**Single human RKO colorectal cancer cells: 20-minute fixation at the highest fixative concentration (1) versus fresh cells**

Human RKO colorectal carcinoma cells were fixed for 20 minutes at the highest of three fixative concentrations tested (1), or left unfixed. Each cell was dispensed into a well with a detergent and trypsin mix and analysed by label-free diaPASEF mass spectrometry. Fixation crosslinks proteins and preserves cells so they can be moved to specialised facilities, but it could hinder protein extraction or digestion.

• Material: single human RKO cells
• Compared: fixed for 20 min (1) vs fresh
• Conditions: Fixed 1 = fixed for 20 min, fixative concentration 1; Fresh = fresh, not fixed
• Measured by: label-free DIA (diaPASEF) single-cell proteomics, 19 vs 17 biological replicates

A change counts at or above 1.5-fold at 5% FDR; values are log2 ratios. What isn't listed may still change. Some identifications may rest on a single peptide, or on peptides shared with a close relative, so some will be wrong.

Of 2865 proteins tested, 5 were higher and 17 lower in “Fixed 1” than in “Fresh”.

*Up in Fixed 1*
{"gene_name": "DNAJC19", "protein_name": "Mitochondrial import inner membrane translocase subunit TIM14", "log2_ratio": "+0.8", "consistent_replicates": "16/18", "q": 0.008}
{"gene_name": "HMGA2", "protein_name": "High mobility group protein HMGI-C", "log2_ratio": "+0.6", "consistent_replicates": "12/14", "q": 0.05}
{"gene_name": "TAGLN2", "protein_name": "Transgelin-2", "log2_ratio": "+0.6", "consistent_replicates": "15/16", "q": 0.006}
{"gene_name": "CNOT7", "protein_name": "CCR4-NOT transcription complex subunit 7", "log2_ratio": "+0.6", "consistent_replicates": "14/15", "q": 0.02}
{"gene_name": "SCAF8", "protein_name": "SR-related and CTD-associated factor 8", "log2_ratio": "+0.6", "consistent_replicates": "8/10", "q": 0.04}

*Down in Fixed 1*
{"gene_name": "ATP5MC1/ATP5MC3/ATP5MC2", "name": "ATP synthase F(0) complex subunit C1, mitochondrial", "log2_ratio": -1.1, "consistent_replicates": "8/9", "q": 0.01}
{"gene_name": "CDK13", "name": "Cyclin-dependent kinase 13", "log2_ratio": -1.0, "consistent_replicates": "13/13", "q": 0.02}
{"gene_name": "RPLP1", "name": "Large ribosomal subunit protein P1", "log2_ratio": -0.9, "consistent_replicates": "12/12", "q": 0.0002}
{"gene_name": "GMPPB", "name": "Mannose-1-phosphate guanylyltransferase catalytic subunit beta", "log2_ratio": -0.8, "consistent_replicates": "3/3", "q": 0.01}
{"gene_name": "PDHA1", "name": "Pyruvate dehydrogenase E1 component subunit alpha, somatic form, mitochondrial", "log2_ratio": -0.8, "consistent_replicates": "16/18", "q": 0.003}
{"gene_name": "SRCIN1", "name": "SRC kinase signaling inhibitor 1", "log2_ratio": -0.7, "consistent_replicates": "17/17", "q": 0.0001}
{"gene_name": "ASAP3", "name": "Arf-GAP with SH3 domain, ANK repeat and PH domain-containing protein 3", "log2_ratio": -0.7, "consistent_replicates": "16/18", "q": 0.02}
{"gene_name": "TOMM6", "name": "Mitochondrial import receptor subunit TOM6 homolog", "log2_ratio": -0.7, "consistent_replicates": "8/8", "q": 0.01}
{"gene_name": "TXN", "name": "Thioredoxin", "log2_ratio": -0.7, "consistent_replicates": "18/19", "q": 0.002}
{"gene_name": "RASA2", "name": "Ras GTPase-activating protein 2", "log2_ratio": -0.7, "consistent_replicates": "14/14", "q": 0.01}
{"gene_name": "RBM42", "name": "RNA-binding protein 42", "log2_ratio": -0.6, "consistent_replicates": "12/12", "q": 0.04}
{"gene_name": "LYAR", "name": "Cell growth-regulating nucleolar protein", "log2_ratio": -0.6, "consistent_replicates": "18/19", "q": 0.0007}
{"gene_name": "SDSL", "name": "Serine dehydratase-like", "log2_ratio": -0.6, "consistent_replicates": "6/6", "q": 0.006}
{"gene_name": "IMPA1", "name": "Inositol monophosphatase 1", "log2_ratio": -0.6, "consistent_replicates": "11/11", "q": 0.004}
{"gene_name": "TPM3", "name": "Tropomyosin alpha-3 chain", "log2_ratio": -0.6, "consistent_replicates": "18/19", "q": 0.0001}
{"gene_name": "MGST3", "name": "Glutathione S-transferase 3, mitochondrial", "log2_ratio": -0.6, "consistent_replicates": "14/15", "q": 0.03}
{"gene_name": "ASF1A", "name": "Histone chaperone ASF1A", "log2_ratio": -0.6, "consistent_replicates": "17/18", "q": 0.001}

Even at the strongest fixation the changes are few and modest, at most about 2-fold. Mitochondrial proteins appear on both sides: the ATP synthase c subunit and TOMM6 are lower in fixed cells, while the inner-membrane translocase component DNAJC19 is higher. The ribosomal stalk protein RPLP1, thioredoxin and tropomyosin TPM3 are also somewhat lower.